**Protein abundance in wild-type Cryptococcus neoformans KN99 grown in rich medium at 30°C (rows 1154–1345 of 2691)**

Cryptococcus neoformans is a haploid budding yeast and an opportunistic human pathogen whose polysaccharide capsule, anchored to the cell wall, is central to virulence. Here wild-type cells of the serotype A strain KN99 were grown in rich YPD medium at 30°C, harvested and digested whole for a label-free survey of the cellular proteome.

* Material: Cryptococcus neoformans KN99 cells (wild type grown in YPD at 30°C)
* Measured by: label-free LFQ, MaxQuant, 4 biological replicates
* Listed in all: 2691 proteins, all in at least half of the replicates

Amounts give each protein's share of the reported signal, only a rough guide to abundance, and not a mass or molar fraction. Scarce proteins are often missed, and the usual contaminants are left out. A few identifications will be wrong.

| symbol | accession | description | amount (ppm) | seen in |
| --- | --- | --- | --- | --- |
| CNAG_00385 | J9VEP5 | Proteasome subunit beta | 84 | 4/4 |
| CNAG_07765 | J9VUM8 | General stress protein FMN-binding split barrel domain-containing protein | 84 | 4/4 |
| CNAG_01376 | T2BNV8 | Stress response protein NST1 | 84 | 4/4 |
| CNAG_02818 | T2BLV7 | Aminomethyltransferase | 83 | 4/4 |
| CNAG_05148 | J9VJM8 | Beta-1,2-xylosyltransferase 1 | 83 | 4/4 |
| CNAG_01156 | J9VQW6 | Glycosyl transferase CAP10 domain-containing protein | 83 | 4/4 |
| CNAG_00482 | J9VJ37 | 26S proteasome regulatory subunit N10 | 83 | 4/4 |
| CNAG_05402 | J9W3P6 | Protein CMS1 | 83 | 4/4 |
| CNAG_00086 | J9VDV9 | tRNA (guanine(26)-N(2))-dimethyltransferase | 83 | 4/4 |
| CNAG_07941 | J9VZ10 | YTH domain-containing protein | 83 | 4/4 |
| CNAG_01943 | J9VV53 | Translation initiation factor 4E | 83 | 4/4 |
| CNAG_05234 | J9VPH3 | Mitochondrial import inner membrane translocase subunit TIM54 | 83 | 4/4 |
| CNAG_05285 | J9VPL3 | DFDF domain-containing protein | 82 | 4/4 |
| CNAG_07410 | J9VPZ3 | polynucleotide adenylyltransferase | 82 | 4/4 |
| CNAG_03928 | J9VH04 | AP complex subunit beta | 82 | 4/4 |
| CNAG_03721 | J9VFT0 | 26S proteasome regulatory subunit N12 | 82 | 4/4 |
| CNAG_01850 | J9W1S0 | histidine kinase | 82 | 4/4 |
| CNAG_03790 | J9VFZ7 | HTH APSES-type domain-containing protein | 82 | 4/4 |
| CNAG_06420 | J9VWM5 | Solute carrier family 25 (Mitochondrial citrate transporter), member 1 | 81 | 4/4 |
| CNAG_03098 | J9VPA6 | Mitochondrial import inner membrane translocase subunit TIM16 | 81 | 4/4 |
| CNAG_02139 | J9VVD7 | Oxysterol-binding protein | 81 | 4/4 |
| CNAG_01092 | J9VR18 | Uncharacterized protein | 81 | 4/4 |
| CNAG_06723 | J9VI58 | Succinate dehydrogenase [ubiquinone] cytochrome b small subunit | 81 | 4/4 |
| CNAG_00099 | J9VFV9 | DNA replication licensing factor MCM3 | 81 | 4/4 |
| CNAG_05817 | J9VRU7 | GDP-mannose transporter | 81 | 4/4 |
| CNAG_07664 | J9VTJ4 | Mitochondrial protein | 81 | 4/4 |
| CNAG_06229 | J9VVH9 | Uncharacterized protein | 81 | 4/4 |
| CNAG_04914 | J9VXE3 | Small nuclear ribonucleoprotein G | 80 | 4/4 |
| CNAG_06778 | J9VFA5 | Serine-threonine kinase receptor-associated protein | 80 | 4/4 |
| CNAG_04259 | J9VWL8 | H/ACA ribonucleoprotein complex subunit | 80 | 4/4 |
| CNAG_03693 | J9VGC5 | Large ribosomal subunit protein uL11m | 80 | 4/4 |
| CNAG_04365 | J9VUK5 | Ribosome biogenesis protein MAK21 | 80 | 4/4 |
| CNAG_00319 | T2BQA2 | ER to Golgi transport-related protein | 80 | 4/4 |
| CNAG_04235 | J9VR95 | Large ribosomal subunit protein mL43 | 79 | 4/4 |
| CNAG_05511 | J9VWW7 | ATPase | 79 | 4/4 |
| CNAG_03937 | J9VGD6 | Uncharacterized protein | 79 | 4/4 |
| CNAG_00735 | J9VME7 | aldehyde dehydrogenase (NAD(+)) | 79 | 4/4 |
| CNAG_07032 | J9VWB4 | Peroxiredoxin 5, atypical 2-Cys peroxiredoxin | 79 | 4/4 |
| CNAG_00713 | J9VFH4 | V-type proton ATPase subunit H | 79 | 4/4 |
| CNAG_03761 | J9VFW9 | mRNA 3'-end-processing protein RNA14 | 78 | 4/4 |
| CNAG_06072 | J9VY08 | Chorismate mutase | 78 | 4/4 |
| CNAG_04173 | J9VWE2 | Uncharacterized protein | 78 | 4/4 |
| CNAG_00524 | J9VLS8 | Acetyl-CoA acyltransferase 2 | 78 | 4/4 |
| CNAG_00126 | J9VD96 | 2-deoxy-D-gluconate 3-dehydrogenase | 78 | 4/4 |
| CDA2 | J9VND2 | Chitin deacetylase 2 | 78 | 4/4 |
| CNAG_01912 | J9VV24 | Glutamine-dependent NAD(+) synthetase | 78 | 4/4 |
| CNAG_03186 | J9VQA6 | THO complex subunit 4 | 78 | 4/4 |
| CNAG_04230 | J9VR92 | Hydroxyethylthiazole kinase | 78 | 4/4 |
| CNAG_01704 | J9VUJ9 | Mechanosensitive ion channel protein | 78 | 4/4 |
| CNAG_07535 | J9VN67 | Small subunit ribosomal protein S16 | 77 | 4/4 |
| CNAG_04566 | J9VW57 | Beta-flanking protein | 77 | 4/4 |
| CNAG_02216 | J9VSK6 | E3 ubiquitin-protein ligase listerin | 77 | 4/4 |
| CNAG_00286 | J9VL78 | C3H1-type domain-containing protein | 77 | 4/4 |
| CNAG_05077 | J9VLL9 | Glycosyl hydrolase | 77 | 4/4 |
| CNAG_06602 | J9VN69 | D-lactate dehydratase | 77 | 4/4 |
| CNAG_07878 | J9VWU2 | Nucleolar complex protein 2 | 77 | 4/4 |
| CNAG_03628 | J9VI98 | Vacuolar protein sorting-associated protein 45 | 76 | 4/4 |
| CNAG_01097 | J9VR14 | Short-chain dehydrogenase/reductase SDR | 76 | 3/4 |
| CNAG_01378 | J9VMT5 | CAAX prenyl protease | 76 | 4/4 |
| LHP1 | J9VT60 | La RNA-binding domain-containing protein LHP1 | 76 | 4/4 |
| CNAG_07720 | J9VV41 | Presequence translocated-associated motor subunit PAM17 | 76 | 4/4 |
| CNAG_02779 | J9VIB9 | Nicotinate-nucleotide pyrophosphorylase [carboxylating] | 76 | 4/4 |
| CNAG_01187 | J9VNG8 | Ribosome production factor 2 homolog | 76 | 4/4 |
| CNAG_04273 | J9VRX7 | SAP domain-containing protein | 76 | 4/4 |
| CNAG_02265 | J9VMT7 | Exportin-T | 76 | 4/4 |
| CNAG_06453 | J9VW34 | Benzodiazapine receptor | 75 | 4/4 |
| CNAG_00551 | J9VED2 | Poly(A) polymerase | 75 | 4/4 |
| CNAG_06206 | J9VW23 | RNA helicase | 75 | 4/4 |
| CNAG_04749 | J9W0B9 | Ca3427-like PBP 2 domain-containing protein | 75 | 4/4 |
| CNAG_03675 | J9VN98 | Pumilio domain-containing protein | 75 | 4/4 |
| CNAG_05360 | J9VWD1 | ATP-dependent RNA helicase | 74 | 4/4 |
| CNAG_03993 | J9VH56 | RP/EB family microtubule-associated protein | 74 | 4/4 |
| CNAG_06696 | J9VP16 | Protein phosphatase PP2A regulatory subunit B | 74 | 4/4 |
| DMT5 | J9VI03 | DNA (cytosine-5-)-methyltransferase DMT5 | 74 | 4/4 |
| CNAG_01190 | J9VL41 | Protein transport protein SEC22 | 74 | 4/4 |
| CNAG_06169 | J9VYB5 | Uncharacterized protein | 74 | 4/4 |
| CNAG_03779 | J9VIP3 | Large ribosomal subunit protein uL4m | 74 | 4/4 |
| CNAG_03412 | J9VT91 | chitinase | 74 | 4/4 |
| CNAG_02106 | J9VN73 | Mitochondrial intermembrane space import and assembly protein 40 | 73 | 4/4 |
| CNAG_01899 | J9W1W5 | Prefoldin alpha subunit | 73 | 4/4 |
| CNAG_01263 | J9VQL2 | Vacuolar transporter chaperone complex subunit 4 | 73 | 4/4 |
| CNAG_05809 | J9VPE8 | Ferrochelatase | 73 | 4/4 |
| CNAG_06566 | J9VR17 | Sugar phosphate phosphatase | 73 | 4/4 |
| CNAG_04639 | J9VVY9 | GDP/GTP exchange factor Sec2 N-terminal domain-containing protein | 73 | 4/4 |
| CNAG_05035 | J9VRF6 | NADPH:adrenodoxin oxidoreductase, mitochondrial | 73 | 4/4 |
| CNAG_04984 | J9VNR3 | Pleiotropic drug resistance protein | 73 | 4/4 |
| CNAG_01236 | J9VT86 | rRNA-processing protein EBP2 | 72 | 4/4 |
| CNAG_05256 | J9VJW0 | Catalase | 72 | 4/4 |
| CNAG_06565 | J9VVW7 | Uncharacterized protein | 72 | 4/4 |
| CNAG_06800 | J9VMU0 | Uncharacterized protein | 72 | 4/4 |
| CNAG_06935 | J9VIZ3 | Isochorismatase hydrolase | 72 | 4/4 |
| CNAG_07319 | J9VKX9 | Uncharacterized protein | 72 | 4/4 |
| CNAG_07689 | J9VP56 | Pre-mRNA-splicing factor CWC22 | 72 | 4/4 |
| CNAG_01599 | J9VU57 | Small ribosomal subunit protein uS7 domain-containing protein | 72 | 4/4 |
| CNAG_05653 | J9W232 | Malate synthase | 72 | 4/4 |
| CNAG_05252 | J9VPI7 | Chaperone regulator | 72 | 4/4 |
| CNAG_02799 | J9VIA1 | Dihydroxyacetone kinase | 72 | 4/4 |
| CNAG_06074 | T2BNM6 | Cytoplasmic protein, variant | 71 | 4/4 |
| CNAG_00318 | J9VEK8 | Actin-related protein 2/3 complex subunit 5 | 71 | 4/4 |
| CNAG_04195 | J9VR65 | O-methyltransferase | 71 | 4/4 |
| CNAG_03349 | J9VXY5 | Pre-mRNA-processing factor 17 | 71 | 4/4 |
| CNAG_00715 | J9VMC8 | Uncharacterized protein | 71 | 4/4 |
| CNAG_06689 | J9VRG3 | Cytoplasmic protein | 71 | 4/4 |
| CNAG_04272 | J9VRC6 | CAMK/CAMK1 protein kinase | 71 | 4/4 |
| CNAG_03816 | J9VG16 | Proteasome subunit beta | 70 | 4/4 |
| CNAG_04797 | J9VXU7 | Signal recognition particle subunit SRP19 | 70 | 4/4 |
| CNAG_05355 | J9VZ98 | E3 ubiquitin-protein ligase | 70 | 4/4 |
| CNAG_05379 | J9VZC5 | Regucalcin | 70 | 4/4 |
| CNAG_07029 | J9VKZ5 | Synaptobrevin homolog YKT6 | 70 | 4/4 |
| CNAG_06141 | J9VV69 | Deoxyuridine 5'-triphosphate nucleotidohydrolase | 70 | 4/4 |
| CNAG_06613 | J9VTI9 | Endoplasmic reticulum protein | 70 | 4/4 |
| CNAG_05063 | J9VIP8 | MAP kinase kinase kinase | 70 | 3/4 |
| CNAG_01553 | J9VU10 | CORD and CS domain-containing protein | 70 | 4/4 |
| CNAG_03871 | J9VIX5 | Phosphotyrosine protein phosphatase | 70 | 4/4 |
| CNAG_05150 | J9VRW0 | ATP-binding cassette transporter | 70 | 4/4 |
| CNAG_01834 | J9W1Q7 | Tudor domain-containing protein | 70 | 4/4 |
| CNAG_05195 | J9VRZ4 | RING-type E3 ubiquitin transferase | 70 | 4/4 |
| CNAG_02905 | J9VK19 | Cytochrome c oxidase assembly factor 6 | 70 | 4/4 |
| CNAG_05091 | J9VLN7 | Uncharacterized protein | 69 | 4/4 |
| CNAG_04514 | J9VSI6 | Mitogen-activated protein kinase | 69 | 4/4 |
| CNAG_02130 | J9VSU3 | RNA-binding protein 39 | 69 | 4/4 |
| CNAG_05113 | J9VJJ3 | Aldehyde dehydrogenase (NAD ) | 69 | 4/4 |
| CNAG_00722 | J9VES9 | Large ribosomal subunit protein bL27m | 69 | 4/4 |
| CNAG_00067 | J9VKI2 | Protein translocase SEC61 complex gamma subunit | 69 | 4/4 |
| CNAG_01894 | J9W1W1 | Aspartate-tRNA ligase | 68 | 4/4 |
| CNAG_04370 | J9VUK9 | U3 small nucleolar RNA-associated protein 10 | 68 | 4/4 |
| CNAG_00866 | J9VRL7 | Transketolase | 68 | 4/4 |
| CNAG_06081 | J9W2F6 | Glucose oxidase | 68 | 4/4 |
| CNAG_05875 | J9VUA5 | Holocytochrome c-type synthase | 68 | 4/4 |
| CNAG_03353 | J9VQN4 | Uncharacterized protein | 68 | 4/4 |
| CNAG_06754 | J9VI31 | RNA polymerase-associated protein CTR9 | 68 | 4/4 |
| CNAG_05570 | J9VX17 | Ubiquitin-like domain-containing protein | 68 | 4/4 |
| CNAG_06690 | J9VNE3 | Uncharacterized protein | 68 | 4/4 |
| CNAG_05689 | J9VNG9 | Pre-mRNA-splicing factor SPF27 | 67 | 4/4 |
| CNAG_04400 | J9VUN7 | Small ribosomal subunit protein uS10m | 67 | 4/4 |
| CNAG_06550 | J9VVV2 | Nucleoporin family protein | 67 | 4/4 |
| CNAG_02760 | J9VHP6 | GRIP domain-containing protein | 67 | 4/4 |
| CNAG_03726 | J9VFT5 | Tetratricopeptide repeat protein 39B | 67 | 4/4 |
| CNAG_00377 | J9VEP2 | DNA topoisomerase 2 | 67 | 4/4 |
| YTM1 | J9VYP7 | Ribosome biogenesis protein YTM1 | 67 | 4/4 |
| CNAG_00562 | J9VF30 | BTB domain-containing protein | 67 | 4/4 |
| CNAG_00691 | J9VMA4 | Uncharacterized protein | 67 | 4/4 |
| CNAG_00769 | J9VML0 | mitogen-activated protein kinase kinase | 67 | 4/4 |
| CNAG_04035 | J9VPB9 | rRNA adenine N(6)-methyltransferase | 66 | 4/4 |
| CNAG_00970 | J9VL20 | Phosphatidate cytidylyltransferase | 66 | 4/4 |
| CNAG_07884 | J9VWW2 | 37S ribosomal protein S35, mitochondrial | 66 | 4/4 |
| CNAG_07769 | J9VUQ8 | HECT-type E3 ubiquitin transferase | 66 | 4/4 |
| CNAG_01880 | J9VXE4 | Uncharacterized protein | 66 | 4/4 |
| CNAG_07494 | J9VPF6 | U3 small nucleolar ribonucleoprotein protein MPP10 | 66 | 4/4 |
| CNAG_00233 | J9VDK8 | Mitochondrial import inner membrane translocase subunit TIM14 | 66 | 4/4 |
| CNAG_00500 | J9VGY4 | Protein phosphatase | 66 | 4/4 |
| CNAG_01508 | J9VTX3 | Conserved oligomeric Golgi complex subunit 1 | 66 | 4/4 |
| CNAG_01485 | J9VW95 | D-lactate dehydrogenase (cytochrome) | 66 | 4/4 |
| CNAG_06766 | J9VKA3 | U3 small nucleolar RNA-associated protein 14 | 66 | 4/4 |
| CNAG_01823 | T2BNH7 | Inositol-1-monophosphatase | 66 | 4/4 |
| CNAG_01398 | J9VQ53 | ATP-dependent RNA helicase DOB1 | 66 | 4/4 |
| CNAG_05859 | J9VPJ2 | Uncharacterized protein | 66 | 4/4 |
| CNAG_00018 | J9VFM7 | Zn(2)-C6 fungal-type domain-containing protein | 66 | 4/4 |
| CNAG_06352 | J9W340 | CAP-Gly domain-containing protein | 65 | 4/4 |
| CNAG_03389 | J9VT66 | Alpha-ketoglutarate catabolism dioxygenase | 65 | 4/4 |
| CNAG_04872 | J9VXI7 | Mitochondrial protein | 65 | 4/4 |
| CNAG_03667 | J9VFN3 | Uncharacterized protein | 65 | 4/4 |
| CNAG_01439 | J9VQ13 | U4/U6 small nuclear ribonucleoprotein PRP4 | 65 | 4/4 |
| CNAG_05507 | J9VXG5 | Small subunit ribosomal protein S8 | 65 | 4/4 |
| CNAG_04069 | J9VLU7 | U4/U6 small nuclear ribonucleoprotein PRP31 | 65 | 4/4 |
| CNAG_02885 | J9VK40 | Capsular associated protein | 65 | 4/4 |
| CNAG_04376 | J9VRL6 | Protein KRI1 | 65 | 4/4 |
| CNAG_04770 | J9VSN7 | Nucleolar essential protein 1 | 65 | 4/4 |
| CNAG_06534 | J9VT67 | 3-hydroxy-3-methylglutaryl coenzyme A reductase | 65 | 4/4 |
| CNAG_05512 | J9VXG9 | Mmc1 C-terminal domain-containing protein | 64 | 4/4 |
| CNAG_05858 | J9VNW8 | Small ribosomal subunit protein mS41 | 64 | 3/4 |
| CNAG_04862 | J9VXJ9 | Glutamate synthase [NADH] | 64 | 4/4 |
| CNAG_07439 | J9VTF0 | U3 small nucleolar RNA-associated protein 21 | 64 | 4/4 |
| CNAG_02883 | J9VHX9 | Rho family protein | 64 | 4/4 |
| CNAG_03165 | J9VPM3 | Small ribosomal subunit protein mS33 | 64 | 4/4 |
| CNAG_06219 | J9VVH1 | NEDD8-activating enzyme E1 regulatory subunit | 64 | 4/4 |
| CNAG_04488 | J9VRV4 | Very-long-chain 3-oxoacyl-CoA reductase | 64 | 4/4 |
| CNAG_04219 | T2BPJ4 | Lactoylglutathione lyase | 64 | 4/4 |
| CNAG_01666 | J9W1B7 | LSM complex subunit LSm2 | 64 | 4/4 |
| LIA1 | J9VRK8 | Deoxyhypusine hydroxylase | 64 | 4/4 |
| CNAG_02655 | J9VKT1 | Isomerase YbhE | 64 | 4/4 |
| CNAG_01053 | J9VR51 | Nuclear pore complex protein Nup160 | 64 | 4/4 |
| CNAG_00982 | J9VTW3 | RRM domain-containing protein | 64 | 4/4 |
| CNAG_03289 | J9VV93 | Methionine aminopeptidase 2 | 64 | 4/4 |
| CNAG_03965 | J9VP61 | Ribosome recycling factor | 64 | 4/4 |
| CNAG_03541 | J9VTL9 | Protein phosphatase | 63 | 4/4 |
| CNAG_07442 | J9VR40 | Phosphatidylglycerol/phosphatidylinositol transfer protein | 63 | 4/4 |
| PMC1 | J9VQQ3 | Calcium-transporting ATPase 2 | 63 | 4/4 |
| CNAG_03898 | J9VGY3 | Phosphoadenosine phosphosulfate reductase | 63 | 4/4 |
| CNAG_08022 | T2BQ21 | cyclin-dependent kinase | 63 | 4/4 |
| CNAG_03735 | J9VIJ7 | Glycosyl transferase CAP10 domain-containing protein | 63 | 3/4 |
| CNAG_06353 | J9VYS1 | tRNA pseudouridine(38-40) synthase | 63 | 4/4 |